## SLIT1 (Slit homolog 1 protein), Homo sapiens

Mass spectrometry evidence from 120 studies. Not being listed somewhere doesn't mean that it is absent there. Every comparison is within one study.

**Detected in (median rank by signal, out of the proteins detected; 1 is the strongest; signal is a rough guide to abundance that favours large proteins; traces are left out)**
- iPSC-derived neural cells	no. 440 of 8300 (1 study)
- COR-L24 cells	no. 630 of 8500 (1 study)
- cerebrospinal fluid	no. 300 of 1100 (10 studies, middle half 210 to 540)
- valve interstitial cells	no. 870 of 7600 (1 study)
- TT cells	no. 1000 of 8100 (1 study)
- KM12SM cells	no. 1300 of 6700 (1 study)
- cortical organoids	no. 1100 of 4900 (3 studies, 560 to 2400)
- KM12C cells	no. 1400 of 6800 (1 study)
- iPSC-derived neuronal cells	no. 1500 of 7600 (1 study)
- diffuse intrinsic pontine glioma cells	no. 1100 of 4100 (1 study)
- SW480 cells	no. 1500 of 6900 (3 studies, 1300 to 4900)
- NCI-H1975 cells	no. 1700 of 7900 (1 study)
- stem cell-derived islets	no. 1400 of 4700 (1 study)
- iPSC-derived dopaminergic neurons	no. 1900 of 8800 (1 study)
- urine	no. 1000 of 2400 (2 studies, 720 to 1300)
- craniopharyngioma	no. 1300 of 3600 (1 study)
- SW620 cells	no. 1900 of 6800 (1 study)
- D283 Med cells	no. 2500 of 9600 (1 study)
- SK-MEL-2 cells	no. 2400 of 8000 (1 study)
- patient-derived glioblastoma cells	no. 1700 of 4100 (1 study)
- imBMEP-A cells	no. 1700 of 3500 (1 study)
- iPSC-derived cortical neurons	no. 2200 of 5500 (2 studies, 850 to 3600)
- LPS141 cells	no. 2900 of 8200 (1 study)
- prefrontal cortex	no. 2900 of 8500 (1 study)
- induced neurons	no. 3100 of 8700 (2 studies, 2400 to 3800)
- dentate gyrus	no. 2400 of 4900 (1 study)
- HCT116 cells	no. 2500 of 5300 (9 studies, middle half 2100 to 3200)
- ovarian tumor	no. 3100 of 8100 (2 studies, 2500 to 3700)
- synovial fibroblasts	no. 2700 of 6000 (1 study)
- BLM cells	no. 3100 of 7700 (1 study)
- hippocampal graft (Homo sapiens with Mus musculus)	no. 3100 of 7600 (1 study)
- H1975 cells	no. 1900 of 3000 (1 study)
- JSQ-3 cells	no. 2100 of 3300 (1 study)
- pluripotent stem cell-derived neurons	no. 2300 of 4100 (1 study)
- MCF7 cells	no. 3200 of 7600 (3 studies, 310 to 5000)
- BeWo b30 cells	no. 2100 of 3300 (1 study)
- VCaP cells	no. 3200 of 7100 (1 study)
- iPSC-derived neurons	no. 3400 of 7500 (2 studies, 3300 to 3500)
- A431 cells	no. 3500 of 8000 (2 studies, 3000 to 4000)
- cerebral organoids	no. 3100 of 6100 (5 studies, 2600 to 4000)
- HaCaT cells	no. 3800 of 9000 (2 studies, 2100 to 5600)
- MOLT-4 cells	no. 2900 of 5000 (1 study)
- Jurkat cells	no. 3600 of 7700 (3 studies, 2300 to 5600)
- lung	no. 3900 of 8800 (1 study)
- RC-K8 cells	no. 3700 of 7800 (1 study)
- Mast97 cells	no. 3900 of 8700 (1 study)
- melanoma	no. 3600 of 7300 (1 study)
- mature monocyte-derived dendritic cells (Homo sapiens with human herpesvirus 2)	no. 2600 of 3800 (1 study)
- JJN-3 cells	no. 4000 of 8400 (1 study)
- A549-ACE2 cells	no. 2900 of 4300 (1 study)
- SK-N-SH cells (Homo sapiens with Severe acute respiratory syndrome coronavirus 2)	no. 3000 of 4600 (1 study)
- SH-SY5Y cells	no. 4200 of 8700 (5 studies, 3200 to 4800)
- induced pluripotent stem cells	no. 4000 of 7900 (2 studies, 4000 to 4100)
- MAST109 cells	no. 4300 of 8700 (1 study)
- NCI-H2030 cells	no. 4100 of 7900 (1 study)
- pancreatic neuroendocrine neoplasm	no. 3900 of 7000 (1 study)
- RKO cells	no. 4100 of 7400 (1 study)
- SW1463 cells	no. 4400 of 8600 (1 study)
- SK-MEL-147 cells	no. 4300 of 8000 (1 study)
- HT-29 cells	no. 4700 of 9400 (2 studies, 2700 to 6800)
- cholangiocytes	no. 4200 of 7500 (1 study)
- iPSC-derived midbrain dopaminergic neurons	no. 4100 of 6800 (2 studies, 3500 to 4700)
- KCNR cells	no. 4700 of 8700 (1 study)
- U2OS cells	no. 4600 of 8300 (2 studies, 3000 to 6200)
- bone marrow mesenchymal stromal cells	no. 3900 of 5800 (1 study)
- gastric cancer cell lines	no. 4500 of 7500 (1 study)
- HL-60 cells	no. 4000 of 5900 (1 study)
- GAMG cells	no. 4600 of 7400 (1 study)
- Ishikawa cells	no. 4500 of 6800 (1 study)
- iPSC-derived midbrain progenitor cells	no. 4500 of 6700 (1 study)
- BT-549 cells	no. 4800 of 7500 (1 study)
- HepG2 cells	no. 4900 of 7800 (3 studies, 3800 to 5000)
- PC-3 cells	no. 5100 of 7500 (1 study)
- MIA PaCa-2 cells	no. 5600 of 8600 (1 study)
- NCI-H660 cells	no. 6300 of 9500 (1 study)

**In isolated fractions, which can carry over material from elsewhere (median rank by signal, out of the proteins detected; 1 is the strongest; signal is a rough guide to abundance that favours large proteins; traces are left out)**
- A3.01 cells, extracellular vesicles	no. 120 of 770 (1 study)
- colorectal cancer organoids, culture medium	no. 310 of 3700 (1 study)
- Jurkat cells, extracellular vesicles	no. 260 of 1600 (1 study)
- cerebral organoids, extracellular vesicles	no. 350 of 1300 (1 study)
- blood plasma, depleted of abundant proteins	no. 680 of 3500 (2 studies, 440 to 910)
- urine, extracellular vesicles	no. 630 of 2800 (2 studies, 620 to 630)
- SW480 cells, culture medium	no. 1000 of 5100 (1 study)

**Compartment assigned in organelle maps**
- plasma membrane	iNeurons

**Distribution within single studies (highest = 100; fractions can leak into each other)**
- MOLT-13 cells 100, PEER cells 99, CCRF-CEM cells 97, BE-13 cells 90, down to 380 cells 10
- COR-L24 cells 100, TT cells 59, SU.86.86 cells 1, KYSE-270 cells 1
- SNU-387 cells 100, SNU-182 cells 21, Huh7 cells 17, PH5CH hepatocytes 10, down to Hep3B cells 5
- NCI-H1975 cells 100, A431 cells 90, SK-MEL-2 cells 58, NCI-H2030 cells 44, down to Jurkat cells 26
- SNU-387 cells 100, SNU-182 cells 21, Huh7 cells 17, PH5CH-LTm cells 16, down to Hep3B cells 5
- NCI-H1975 cells culture medium 100, NCI-H1437 cells culture medium 11, NCI-H23 cells culture medium 5
- fractions of MDA-MB-231 cells: motile vesicles 100, large extracellular vesicles 56, blebbisomes 28, small extracellular vesicles 15

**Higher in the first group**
- osteogenic induction for 14 days vs growth medium (day 0), mock control cells — human ASC/TERT1 adipose-derived mesenchymal stem cells carrying an empty vector — 2× (n=3)
- day 43 vs day 0 of differentiation — human cerebral organoids derived from stem cells — 1.3× (n=4)
- day 70 vs day 0 of differentiation — human cerebral organoids derived from stem cells — 1.9× (n=4)
- day 120 vs day 0 of differentiation — human cerebral organoids derived from stem cells — 2.8× (n=4)
- 14 days of differentiation (PBS) vs undifferentiated — human neural stem cells differentiated in culture for 14 days vs human neural stem cells in culture — 3.4× (n=3)
- YRDC knockdown vs control knockdown, both in high threonine medium — human GSC456 glioblastoma stem cells — 1.3× (n=4)
- Ngn2-induced neurons (18 days) vs hiPSCs — human hiPSC-derived Ngn2-induced neurons vs human hiPSCs — 3.1× (n=2)
- day 7 of neuronal differentiation vs undifferentiated iPSCs — human KOLF2.1J iPSCs differentiated into neurons in culture — 190× (n=5)
- day 10 of neuronal differentiation vs undifferentiated iPSCs — human KOLF2.1J iPSCs differentiated into neurons in culture — 400× (n=5)
- day 14 of neuronal differentiation vs undifferentiated iPSCs — human KOLF2.1J iPSCs differentiated into neurons in culture — 320× (n=5)
- day 21 of neuronal differentiation vs undifferentiated iPSCs — human KOLF2.1J iPSCs differentiated into neurons in culture — 600× (n=5)
- day 28 of neuronal differentiation vs undifferentiated iPSCs — human KOLF2.1J iPSCs differentiated into neurons in culture — 700× (n=5)
- day 15 of differentiation vs day 0, wild type — human LUHMES cells differentiated towards neurons in culture — quantified only in WT day 15 (n=3)
- long-term estrogen deprivation vs parental regular medium — human MCF7 breast cancer cells — 5.4× (n=3)
- DOT1L inhibitor plus EZH2 inhibitor vs DMSO — human OCI-Ly8 diffuse large B cell lymphoma cells — quantified only in Combination (n=4)
- RMC-7977 (168 h) vs DMSO — human PANC-1 pancreatic cancer cells — 5.4× (n=3)
- day 3 vs day 0 of neuronal induction, 2D culture — human ReNcell neural stem cells differentiated into neurons — 2.2× (n=2)
- day 8 vs day 0 of neuronal induction, 2D culture — human ReNcell neural stem cells differentiated into neurons — 3.4× (n=2)
- day 18 vs day 0 of neuronal induction, 2D culture — human ReNcell neural stem cells differentiated into neurons — 3.4× (n=2)
- day 3 vs day 0 of neuronal induction, 3D culture — human ReNcell neural stem cells differentiated into neurons — 1.4× (n=2); this study has 2 more such comparisons
- retinoic acid in 3% FBS for 6 days vs undifferentiated — human SH-SY5Y neuroblastoma cells — 4× (n=3)
- day 60 vs day 40 — intact dorsal forebrain-enriched telencephalic organoids grown from human H9 embryonic stem cells — 1.5× (n=3)

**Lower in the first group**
- activation for 18 h vs unstimulated — human Jurkat T cells — 1.9× (n=3)

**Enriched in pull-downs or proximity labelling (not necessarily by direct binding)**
- surface-biotinylated capture vs control capture, hypoxia — streptavidin pull-downs from patient-derived glioblastoma culture U3017MG — quantified only in Surface hypoxia (n=3)
- endocytosed biotinylated capture vs control capture, hypoxia — streptavidin pull-downs from patient-derived glioblastoma culture U3017MG — quantified only in Endocytosed hypoxia (n=3)

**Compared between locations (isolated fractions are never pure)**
- MoVes vs small EVs — extracellular vesicles from human MDA-MB-231 breast cancer cells — 6.8× higher (n=3)